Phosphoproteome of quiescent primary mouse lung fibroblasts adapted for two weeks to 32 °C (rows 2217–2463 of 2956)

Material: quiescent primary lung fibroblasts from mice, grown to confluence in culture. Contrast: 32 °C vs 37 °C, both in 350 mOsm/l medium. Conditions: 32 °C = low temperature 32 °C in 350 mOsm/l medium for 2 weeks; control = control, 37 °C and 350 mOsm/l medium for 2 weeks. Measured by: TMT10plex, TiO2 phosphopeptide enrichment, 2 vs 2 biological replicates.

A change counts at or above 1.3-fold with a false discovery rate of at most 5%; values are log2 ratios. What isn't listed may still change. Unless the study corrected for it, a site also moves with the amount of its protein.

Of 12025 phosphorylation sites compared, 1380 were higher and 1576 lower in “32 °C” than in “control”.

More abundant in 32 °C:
Polr2a S1910 DNA-directed RNA polymerase II subunit RPB1 [P08775]; +0.5, 2/2 agree
Slc45a4 S44 Solute carrier family 45 member 4 [Q0P5V9]; +0.5, 2/2 agree
Cblb S480 E3 ubiquitin-protein ligase CBL-B [Q3TTA7]; +0.5, 2/2 agree
Myo9b S1949 Unconventional myosin-IXb [Q9QY06]; +0.5, 2/2 agree
Ptk2b S375 Protein-tyrosine kinase 2-beta [Q9QVP9]; +0.5, 2/2 agree
Ankrd50 S1130 Ankyrin repeat domain 50 [F7BE84]; +0.5, 2/2 agree
Mapk14 Y182 Mitogen-activated protein kinase 14 [P47811]; +0.5, 2/2 agree
Peak1 S786 Inactive tyrosine-protein kinase PEAK1 [Q69Z38]; +0.5, 2/2 agree
Ankrd50 S1125 Ankyrin repeat domain 50 [F7BE84]; +0.5, 2/2 agree
Ubr1 S15 E3 ubiquitin-protein ligase UBR1 [O70481]; +0.5, 2/2 agree
Trim24 S745 Transcription intermediary factor 1-alpha [Q64127]; +0.5, 2/2 agree
Mre11a S648 Double-strand break repair protein MRE11A [Q3URU4]; +0.5, 2/2 agree
Ccdc22 S237 Coiled-coil domain-containing protein 22 [Q9JIG7]; +0.5, 2/2 agree
Thrap3 S320 Thyroid hormone receptor-associated protein 3 [Q569Z6]; +0.5, 2/2 agree
Trim56 S454 E3 ubiquitin-protein ligase TRIM56 [Q80VI1]; +0.5, 2/2 agree
Pnpo S241 Pyridoxine-5'-phosphate oxidase [Q91XF0]; +0.5, 2/2 agree
Dennd2a S327 DENN domain-containing protein 2A [Q8C4S8]; +0.5, 2/2 agree
Zzef1 S1538 Zinc finger ZZ-type and EF-hand domain-containing protein 1 [Q5SSH7]; +0.5, 2/2 agree
Srsf6 S303 Serine/arginine-rich splicing factor 6 [Q3TWW8]; +0.5, 2/2 agree
Eif3b S153 Eukaryotic translation initiation factor 3 subunit B [Q8JZQ9]; +0.5, 2/2 agree
Sox5 S21 Transcription factor SOX-5 [P35710]; +0.5, 2/2 agree
Rb1cc1 S222 RB1-inducible coiled-coil protein 1 [Q9ESK9]; +0.5, 2/2 agree
Rmdn3 S46 Regulator of microtubule dynamics protein 3 [Q3UJU9]; +0.5, 2/2 agree
Pdlim2 S129 PDZ and LIM domain protein 2 [Q8R1G6]; +0.5, 2/2 agree
Tmf1 S340 TATA element modulatory factor [B9EKI3]; +0.5, 2/2 agree
Nfic S322 Nuclear factor 1 [P70255]; +0.5, 2/2 agree
Ccdc6 S345 Coiled-coil domain-containing protein 6 [D3YZP9]; +0.5, 2/2 agree
Cog7 S506 Conserved oligomeric Golgi complex subunit 7 [Q3UM29]; +0.5, 2/2 agree
Sipa1 S65 Signal-induced proliferation-associated protein 1 [P46062]; +0.5, 2/2 agree
Zc3h6 S1150 Zinc finger CCCH domain-containing protein 6 [Q8BYK8]; +0.5, 2/2 agree
Nelfb T559 Negative elongation factor B [Q8C4Y3]; +0.5, 2/2 agree
Nedd4l S508 and/or S516 E3 ubiquitin-protein ligase NEDD4-like [Q8CFI0]; +0.5, 2/2 agree
Lratd2 S291 LRAT domain containing 1 [D3YXJ5]; +0.5, 2/2 agree
Phrf1 S867 PHD and RING finger domain-containing protein 1 [A6H619]; +0.5, 2/2 agree
Palmd S278 Palmdelphin [Q9JHU2]; +0.5, 2/2 agree
Nhsl1 S1373 and/or S1375 NHS-like protein 1 [Q8CAF4]; +0.5, 2/2 agree
Ciz1 S174 Cip1-interacting zinc-finger protein [Q70KX6]; +0.5, 2/2 agree
Tjp1 S617 Tight junction protein 1 [P39447]; +0.5, 2/2 agree
Mgrn1 S449 and/or S452 E3 ubiquitin-protein ligase MGRN1 [Q9D074]; +0.5, 2/2 agree
Raly S135 RNA-binding protein Raly [Q64012]; +0.5, 2/2 agree
Sirt2 S23 NAD-dependent protein deacetylase sirtuin-2 [Q8VDQ8]; +0.5, 2/2 agree
Ftsj3 S335 and/or S336 pre-rRNA 2'-O-ribose RNA methyltransferase FTSJ3 [Q9DBE9]; +0.5, 2/2 agree
Adgra2 S1292 G-protein coupled receptor 124 [Q91ZV8]; +0.5, 2/2 agree
Nfix S288 Nuclear factor 1 [P70257]; +0.5, 2/2 agree
Brwd1 S1857 Bromodomain and WD repeat-containing protein 1 [Q921C3]; +0.5, 2/2 agree
Wdr90 S16 WD repeat-containing protein 90 [Q6ZPG2]; +0.5, 2/2 agree
Cgn S84 Cingulin [P59242]; +0.5, 2/2 agree
Cttn S405 Src substrate cortactin [Q60598]; +0.5, 2/2 agree
Map1a S1789 Microtubule-associated protein 1A [Q9QYR6]; +0.5, 2/2 agree
Gli3 S849 Transcriptional activator GLI3 [Q61602]; +0.5, 2/2 agree
Eml4 S144 and/or S146 Echinoderm microtubule-associated protein-like 4 [Q3UMY5]; +0.5, 2/2 agree
Ncor2 S1449 Nuclear receptor corepressor 2 [Q9WU42]; +0.5, 2/2 agree
Apbb2 S412 Amyloid beta A4 precursor protein-binding family B member 2 [Q9DBR4]; +0.5, 2/2 agree
Znf609 S841 Zinc finger protein 609 [Q8BZ47]; +0.5, 2/2 agree
Ptpn14 S594 Tyrosine-protein phosphatase non-receptor type 14 [Q62130]; +0.5, 2/2 agree
Pak1 S155 Non-specific serine/threonine protein kinase [O88643]; +0.5, 2/2 agree
Ptpn12 S673 Tyrosine-protein phosphatase non-receptor type 12 [P35831]; +0.5, 2/2 agree
Zfp148 S213 Zinc finger protein 148 [Q8CB43]; +0.5, 2/2 agree
Limch1 S973 LIM and calponin homology domains-containing protein 1 [Q3UH68]; +0.5, 2/2 agree
Ankrd17 S1695 Ankyrin repeat domain-containing protein 17 [Q99NH0]; +0.5, 2/2 agree
Akap12 T583 A-kinase anchor protein 12 [Q9WTQ5]; +0.5, 2/2 agree
Cavin1 S381 Caveolae-associated protein 1 [O54724]; +0.5, 2/2 agree
Tln1 T1263 Talin-1 [P26039]; +0.5, 2/2 agree
Reps1 S166 and/or S174 RalBP1-associated Eps domain-containing protein 1 [O54916]; +0.5, 2/2 agree
Ptpn21 S637 Protein-tyrosine-phosphatase [Q62136]; +0.5, 2/2 agree
Tnks1bp1 S429 182 kDa tankyrase-1-binding protein [P58871]; +0.5, 2/2 agree
Arhgef5 S957 Rho guanine nucleotide exchange factor 5 [E9Q7D5]; +0.5, 2/2 agree
Hic1 S248 Hypermethylated in cancer 1 protein [Q9R1Y5]; +0.5, 2/2 agree
Tsc22d4 S62 TSC22 domain family protein 4 [Q9EQN3]; +0.5, 2/2 agree
Zc3h18 S64 Zinc finger CCCH domain-containing protein 18 [Q0P678]; +0.5, 2/2 agree
Ybx3 S52 Y-box-binding protein 3 [Q9JKB3]; +0.5, 2/2 agree
Flna S2158 Filamin-A [Q8BTM8]; +0.5, 2/2 agree
Akt1s1 S213 Proline-rich AKT1 substrate 1 [Q9D1F4]; +0.5, 2/2 agree
Ndrg1 T328 Protein NDRG1 [Q62433]; +0.5, 2/2 agree
Snip1 S18 Smad nuclear-interacting protein 1 [Q8BIZ6]; +0.5, 2/2 agree
Ulk1 S614 Serine/threonine-protein kinase ULK1 [O70405]; +0.5, 2/2 agree
Cdc42bpa S1532 Non-specific serine/threonine protein kinase [Q3UU96]; +0.5, 2/2 agree
Prkaa1 S524 and/or S527 5'-AMP-activated protein kinase catalytic subunit alpha-1 [Q5EG47]; +0.5, 2/2 agree
Dcp1a T420 mRNA-decapping enzyme 1A [Q91YD3]; +0.5, 2/2 agree
R3hdm1 T845 R3hdm1 protein [B9EHE8]; +0.5, 2/2 agree
Junb S248 Transcription factor jun-B [P09450]; +0.4, 2/2 agree
Jph1 S452 and/or Y456 Junctophilin-1 [Q9ET80]; +0.4, 2/2 agree
Zfp462 S80 C2H2-type domain-containing protein [Q8CD61]; +0.4, 2/2 agree
Phldb1 S445 Pleckstrin homology-like domain family B member 1 [Q6PDH0]; +0.4, 2/2 agree
Plpp7 S62 Inactive phospholipid phosphatase 7 [Q91WB2]; +0.4, 2/2 agree
Xrn2 S499 and/or S501 5'-3' exoribonuclease 2 [Q9DBR1]; +0.4, 2/2 agree
Farp1 S427 FERM, ARHGEF and pleckstrin domain-containing protein 1 [F8VPU2]; +0.4, 2/2 agree
Ttc28 S24 Tetratricopeptide repeat protein 28 [Q80XJ3]; +0.4, 2/2 agree
Gtpbp1 S8 GTP-binding protein 1 [O08582]; +0.4, 2/2 agree
Huwe1 S3818 E3 ubiquitin-protein ligase HUWE1 [Q7TMY8]; +0.4, 2/2 agree
Tmem181a S442 Transmembrane protein 181A [Q3U3W2]; +0.4, 2/2 agree
Babam2 S350 BRISC and BRCA1-A complex member 2 [Q8K3W0]; +0.4, 2/2 agree
Tns1 T1343 Tensin-1 [E9Q0S6]; +0.4, 2/2 agree
Fam83h S1035 Protein FAM83H [Q148V8]; +0.4, 2/2 agree
Nfib T327 Nuclear factor 1 [P97863]; +0.4, 2/2 agree
Bclaf1 S289 Bcl-2-associated transcription factor 1 [Q8K019]; +0.4, 2/2 agree
Tgfb1i1 S403 Transforming growth factor beta-1-induced transcript 1 protein [Q62219]; +0.4, 2/2 agree
Tbc1d10b S22 TBC1 domain family member 10B [Q8BHL3]; +0.4, 2/2 agree
Cttn T401 Src substrate cortactin [Q60598]; +0.4, 2/2 agree
Dnajc21 S370 DnaJ homolog subfamily C member 21 [E9Q8D0]; +0.4, 2/2 agree
Runx1 S212 Runt-related transcription factor 1 [Q03347]; +0.4, 2/2 agree
Ndrg1 S342 Protein NDRG1 [Q62433]; +0.4, 2/2 agree
Brd3 S564 Bromodomain-containing protein 3 [Q8K2F0]; +0.4, 2/2 agree
Bicd2 S819 Protein bicaudal D homolog 2 [Q921C5]; +0.4, 2/2 agree
Gigyf2 S26 GRB10-interacting GYF protein 2 [Q6Y7W8]; +0.4, 2/2 agree
Stk11ip S444 Serine/threonine-protein kinase 11-interacting protein [Q3TAA7]; +0.4, 2/2 agree
Bcl6 S405 B-cell lymphoma 6 protein homolog [P41183]; +0.4, 2/2 agree
Actb S33 Actin, cytoplasmic 1 [P60710]; +0.4, 2/2 agree
Scrib S1320 Scribbled planar cell polarity [Q80U72]; +0.4, 2/2 agree
Phf8 S790 Histone lysine demethylase PHF8 [Q80TJ7]; +0.4, 2/2 agree
Vcpip1 S997 Deubiquitinating protein VCIP135 [Q8CDG3]; +0.4, 2/2 agree
Ell S300 RNA polymerase II elongation factor ELL [O08856]; +0.4, 2/2 agree
Stx7 S126 Syntaxin-7 [O70439]; +0.4, 2/2 agree
Senp3 S71 and/or S73 Sentrin-specific protease 3 [Q9EP97]; +0.4, 2/2 agree
Rps6ka1 S352 Ribosomal protein S6 kinase [P18653]; +0.4, 2/2 agree
Gtf3c1 S1890 General transcription factor 3C polypeptide 1 [Q8K284]; +0.4, 2/2 agree
Pcm1 S644 Pericentriolar material 1 protein [Q9R0L6]; +0.4, 2/2 agree
Cavin3 S165 and/or S166 Caveolae-associated protein 3 [Q91VJ2]; +0.4, 2/2 agree
Htatsf1 S724 17S U2 SnRNP complex component HTATSF1 [Q8BGC0]; +0.4, 2/2 agree
Bnip3 T66 BCL2/adenovirus E1B 19 kDa protein-interacting protein 3 [O55003]; +0.4, 2/2 agree
Setd2 S633 Histone-lysine N-methyltransferase SETD2 [E9Q5F9]; +0.4, 2/2 agree
Usp42 S74 Ubiquitin carboxyl-terminal hydrolase 42 [B2RQC2]; +0.4, 2/2 agree
Dnajc1 S478 DnaJ homolog subfamily C member 1 [Q61712]; +0.4, 2/2 agree

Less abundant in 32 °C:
Aldoa S46 Fructose-bisphosphate aldolase [P05064]; -0.6, 2/2 agree
Inf2 S1251 Inverted formin-2 [Q0GNC1]; -0.6, 2/2 agree
Kif21b S1217 Kinesin-like protein [Q9QXL1]; -0.6, 2/2 agree
Atad1 S317 Outer mitochondrial transmembrane helix translocase [Q9D5T0]; -0.6, 2/2 agree
Itpkc S9 Inositol-trisphosphate 3-kinase C [Q7TS72]; -0.6, 2/2 agree
Arhgap18 S68 Rho GTPase-activating protein 18 [Q8K0Q5]; -0.6, 2/2 agree
Cald1 S141 Caldesmon 1 [E9QA15]; -0.6, 2/2 agree
Hirip3 S575 HIRA-interacting protein 3 [Q8BLH7]; -0.6, 2/2 agree
Adat2 T10 tRNA-specific adenosine deaminase 2 [Q6P6J0]; -0.6, 2/2 agree
Hist1h1b S17 Histone H1.5 [Q1WWK3]; -0.6, 2/2 agree
Nisch S543 Nischarin [Q80TM9]; -0.6, 2/2 agree
Cdk13 Y400 and/or S401 Cyclin-dependent kinase 13 [Q69ZA1]; -0.6, 2/2 agree
Ckap5 S247 Cytoskeleton-associated protein 5 [A2AGT5]; -0.6, 2/2 agree
Cxadr S286 Coxsackievirus and adenovirus receptor homolog [P97792]; -0.6, 2/2 agree
Eif4g3 S436 Eukaryotic translation initiation factor 4 gamma 3 [Q80XI3]; -0.6, 2/2 agree
Cic S1206 Protein capicua homolog [Q924A2]; -0.6, 2/2 agree
9430020K01Rik S1248 Junctional protein associated with coronary artery disease [B7ZN02]; -0.6, 2/2 agree
Hspb1 S13 Heat shock protein beta-1 [P14602]; -0.6, 2/2 agree
Rab11b S42 Ras-related protein Rab-11B [P46638]; -0.6, 2/2 agree
Sf3a1 S449 Splicing factor 3A subunit 1 [Q8K4Z5]; -0.6, 2/2 agree
Fubp1 S411 Far upstream element-binding protein 1 [Q91WJ8]; -0.6, 2/2 agree
Tpr T2184 Nucleoprotein TPR [F6ZDS4]; -0.6, 2/2 agree
Srpk1 T318 SRSF protein kinase 1 [O70551]; -0.6, 2/2 agree
Tbc1d1 S231 TBC1 domain family member 1 [Q60949]; -0.6, 2/2 agree
Srrm2 S964 Serine/arginine repetitive matrix protein 2 [Q8BTI8]; -0.6, 2/2 agree
Rbm15 S655 RNA-binding protein 15 [Q0VBL3]; -0.6, 2/2 agree
Casp12 S104 Caspase [O08736]; -0.6, 2/2 agree
Foxk1 S87 Forkhead box protein K1 [P42128]; -0.6, 2/2 agree
Ccdc6 S412 Coiled-coil domain-containing protein 6 [D3YZP9]; -0.6, 2/2 agree
Spag9 T217 C-Jun-amino-terminal kinase-interacting protein 4 [Q58A65]; -0.6, 2/2 agree
Irs2 S1089 Insulin receptor substrate 2 [P81122]; -0.6, 2/2 agree
Ahnak S2371 AHNAK nucleoprotein [E9Q616]; -0.6, 2/2 agree
Srsf10 S133 Serine/arginine-rich splicing factor 10 [Q9R0U0]; -0.6, 2/2 agree
Hcfc1 S598 Host cell factor 1 [Q61191]; -0.6, 2/2 agree
Wwc2 S903 Protein WWC2 [Q6NXJ0]; -0.6, 2/2 agree
Ctnnd1 S899 Catenin delta-1 [P30999]; -0.6, 2/2 agree
Trio S2458 Triple functional domain protein [Q0KL02]; -0.6, 2/2 agree
Cpne1 T525 Copine-1 [Q8C166]; -0.6, 2/2 agree
Ncbp3 S563 Nuclear cap-binding protein subunit 3 [Q8BZR9]; -0.6, 2/2 agree
Bcl2l13 S387 Bcl-2-like protein 13 [P59017]; -0.6, 2/2 agree
Cep170 S355 Centrosomal protein of 170 kDa [Q6A065]; -0.6, 2/2 agree
Srgap3 S895 SLIT-ROBO Rho GTPase-activating protein 3 [Q812A2]; -0.6, 2/2 agree
Flnb S833 Filamin-B [Q80X90]; -0.6, 2/2 agree
Map4k4 S805 Mitogen-activated protein kinase kinase kinase kinase 4 [P97820]; -0.6, 2/2 agree
Dnajc2 T48 DnaJ homolog subfamily C member 2 [P54103]; -0.6, 2/2 agree
Eloa S515 Elongin-A [Q8CB77]; -0.6, 2/2 agree
Rbm15 S621 RNA-binding protein 15 [Q0VBL3]; -0.6, 2/2 agree
Trio S2462 Triple functional domain protein [Q0KL02]; -0.6, 2/2 agree
Plekha5 S574 Pleckstrin homology domain containing, family A member 5 [E9Q6H8]; -0.6, 2/2 agree
Ppp1r10 S313 Serine/threonine-protein phosphatase 1 regulatory subunit 10 [Q80W00]; -0.6, 2/2 agree
Itprid2 S1051 Protein ITPRID2 [Q922B9]; -0.6, 2/2 agree
Zc3h14 S309 Zinc finger CCCH domain-containing protein 14 [Q8BJ05]; -0.6, 2/2 agree
Dync1li1 S510 and/or T513 Cytoplasmic dynein 1 light intermediate chain 1 [Q8R1Q8]; -0.6, 2/2 agree
Tbc1d5 S582 TBC1 domain family member 5 [Q80XQ2]; -0.6, 2/2 agree
Ksr1 T274 Kinase suppressor of Ras 1 [Q61097]; -0.6, 2/2 agree
Maged1 S166 Melanoma-associated antigen D1 [Q9QYH6]; -0.6, 2/2 agree
Smarcc1 S800 SWI/SNF complex subunit SMARCC1 [P97496]; -0.6, 2/2 agree
Ubac1 S98 Ubiquitin-associated domain-containing protein 1 [Q8VDI7]; -0.6, 2/2 agree
Wwc2 S1017 Protein WWC2 [Q6NXJ0]; -0.6, 2/2 agree
Shroom2 S935 Protein Shroom2 [A2ALU4]; -0.6, 2/2 agree
Baiap2l1 T422 BAR/IMD domain-containing adapter protein 2-like 1 [Q9DBJ3]; -0.6, 2/2 agree
Vapa S164 Vesicle-associated membrane protein-associated protein A [Q9WV55]; -0.6, 2/2 agree
Rps6ka3 S415 Ribosomal protein S6 kinase alpha-3 [P18654]; -0.6, 2/2 agree
Bcl2l13 T389 Bcl-2-like protein 13 [P59017]; -0.6, 2/2 agree
Pbrm1 S987 Protein polybromo-1 [Q8BSQ9]; -0.6, 2/2 agree
Shroom1 S71 Protein Shroom1 [Q5SX79]; -0.6, 2/2 agree
Cactin S94 Splicing factor Cactin [Q9CS00]; -0.6, 2/2 agree
Acap2 S521 Arf-GAP with coiled-coil, ANK repeat and PH domain-containing protein 2 [Q6ZQK5]; -0.6, 2/2 agree
Smtn S304 Smoothelin [Q921U8]; -0.6, 2/2 agree
Snd1 S426 Staphylococcal nuclease domain-containing protein 1 [Q78PY7]; -0.6, 2/2 agree
Lipe S559 Hormone-sensitive lipase [P54310]; -0.6, 2/2 agree
Prkar2b S112 cAMP-dependent protein kinase type II-beta regulatory subunit [P31324]; -0.6, 2/2 agree
Dst S237 Dystonin [Q91ZU6]; -0.6, 2/2 agree
Zzef1 S1535 and/or T1542 Zinc finger ZZ-type and EF-hand domain-containing protein 1 [Q5SSH7]; -0.6, 2/2 agree
Peak1 S897 Inactive tyrosine-protein kinase PEAK1 [Q69Z38]; -0.6, 2/2 agree
Vps4b S385 Vacuolar protein sorting-associated protein 4B [P46467]; -0.6, 2/2 agree
Shroom4 S657 Protein Shroom4 [Q1W617]; -0.6, 2/2 agree
Ctage5 S578 Melanoma inhibitory activity protein 2 [H3BKH2]; -0.6, 2/2 agree
Hspa4 S634 Heat shock 70 kDa protein 4 [Q61316]; -0.6, 2/2 agree
Eps8 S661 Epidermal growth factor receptor kinase substrate 8 [Q08509]; -0.6, 2/2 agree
Mapk8ip3 S373 and/or T376 C-Jun-amino-terminal kinase-interacting protein 3 [K3W4S4]; -0.6, 2/2 agree
Carmil1 S1262 F-actin-uncapping protein LRRC16A [Q6EDY6]; -0.6, 2/2 agree
Kif3c S764 Kinesin-like protein [O35066]; -0.6, 2/2 agree
Isyna1 T523 Inositol-3-phosphate synthase 1 [Q9JHU9]; -0.6, 2/2 agree
Slc12a6 S1029 and/or S1032 Solute carrier family 12 member 6 [Q924N4]; -0.6, 2/2 agree
Ahctf1 T1933 Protein ELYS [Q8CJF7]; -0.6, 2/2 agree
Ulk1 S543 Serine/threonine-protein kinase ULK1 [O70405]; -0.6, 2/2 agree
Atg2b S400 Autophagy-related protein 2 homolog B [Q80XK6]; -0.6, 2/2 agree
Eif5b S1164 Eukaryotic translation initiation factor 5B [Q05D44]; -0.6, 2/2 agree
Bcr S239 Breakpoint cluster region protein [Q6PAJ1]; -0.6, 2/2 agree
Ktn1 S1290 Kinectin [Q61595]; -0.6, 2/2 agree
Sntb2 S202 Beta-2-syntrophin [Q61235]; -0.6, 2/2 agree
Gbf1 S1786 Golgi-specific brefeldin A-resistance guanine nucleotide exchange factor 1 [Q6DFZ1]; -0.6, 2/2 agree
Igfbp3 S202 Insulin-like growth factor-binding protein 3 [P47878]; -0.6, 2/2 agree
Ccdc43 T137 Coiled-coil domain-containing protein 43 [Q9CR29]; -0.6, 2/2 agree
Nup155 S992 Nuclear pore complex protein Nup155 [Q99P88]; -0.6, 2/2 agree
Carmil1 S1289 and/or S1295 F-actin-uncapping protein LRRC16A [Q6EDY6]; -0.6, 2/2 agree
Ppp1r13b S335 Apoptosis-stimulating of p53 protein 1 [Q62415]; -0.6, 2/2 agree
Slc39a6 S502 Zinc transporter ZIP6 [Q8C145]; -0.6, 2/2 agree
Eif2s2 S105 Eukaryotic translation initiation factor 2 subunit 2 [Q99L45]; -0.6, 2/2 agree
Dek S311 Protein DEK [Q7TNV0]; -0.6, 2/2 agree
Ppp1r12c S455 Protein phosphatase 1 regulatory subunit 12C [Q3UMT1]; -0.6, 2/2 agree
Inpp5j S266 Phosphatidylinositol 4,5-bisphosphate 5-phosphatase A [P59644]; -0.6, 2/2 agree
Ugdh T474 UDP-glucose 6-dehydrogenase [O70475]; -0.6, 2/2 agree
Bsdc1 S341 BSD domain-containing protein 1 [Q80Y55]; -0.6, 2/2 agree
Plec S4633 Plectin [Q9QXS1]; -0.6, 2/2 agree
Champ1 S288 Chromosome alignment-maintaining phosphoprotein 1 [A0A140T8S5]; -0.6, 2/2 agree
Polr2m S362 DNA-directed RNA polymerase II subunit GRINL1A [Q6P6I6]; -0.6, 2/2 agree
Wiz S1043 Protein Wiz [O88286]; -0.6, 2/2 agree
Fn1 S2432 Fibronectin [P11276]; -0.6, 2/2 agree
Srrm2 T973 Serine/arginine repetitive matrix protein 2 [Q8BTI8]; -0.6, 2/2 agree
Camsap2 S836 Calmodulin-regulated spectrin-associated protein 2 [Q8C1B1]; -0.6, 2/2 agree
Slc12a7 T37 Solute carrier family 12 member 7 [Q9WVL3]; -0.6, 2/2 agree
Rlim S194 E3 ubiquitin-protein ligase RLIM [Q9WTV7]; -0.6, 2/2 agree
Thrap3 S379 Thyroid hormone receptor-associated protein 3 [Q569Z6]; -0.6, 2/2 agree
Kdm2a S692 Lysine-specific demethylase 2A [P59997]; -0.6, 2/2 agree
Atg2b S1571 Autophagy-related protein 2 homolog B [Q80XK6]; -0.6, 2/2 agree
Rere S699 Arginine-glutamic acid dipeptide repeats protein [Q80TZ9]; -0.6, 2/2 agree
Tnrc18 S2681 Trinucleotide repeat-containing gene 18 protein [Q80WC3]; -0.6, 2/2 agree
Eva1b T86 Protein eva-1 homolog B [Q8K2Y3]; -0.6, 2/2 agree
Srsf7 S210 Serine/arginine-rich splicing factor 7 [Q8BL97]; -0.6, 2/2 agree
Ccny S100 Cyclin-Y [Q8BGU5]; -0.6, 2/2 agree
Med13 S1169 Mediator of RNA polymerase II transcription subunit 13 [Q5SWW4]; -0.6, 2/2 agree
Rab3gap2 S448 Rab3 GTPase-activating protein non-catalytic subunit [Q8BMG7]; -0.6, 2/2 agree